Autophagy receptor ATG45 (ATG45), Saccharomyces cerevisiae [P40543]

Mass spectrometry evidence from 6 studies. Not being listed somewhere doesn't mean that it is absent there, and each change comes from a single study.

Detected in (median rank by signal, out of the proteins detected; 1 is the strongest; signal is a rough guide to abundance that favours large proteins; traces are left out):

• meiotic cells [#1500 of 2600 (1 study)]
• cultured cells [#2300 of 3900 (4 studies, 2000 to 3400)]

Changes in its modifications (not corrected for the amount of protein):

• S107 phosphorylation (P40543): rim15 deletion vs wild type, both treated with rapamycin for 1 h [Saccharomyces cerevisiae cells grown in synthetic dextrose complete medium]: 3.5x lower (n=3)
• S107 phosphorylation (P40543): rapamycin for 1 h vs untreated, in npr1 deletion cells [Saccharomyces cerevisiae cells grown in synthetic dextrose complete medium]: 2.7x higher (n=3)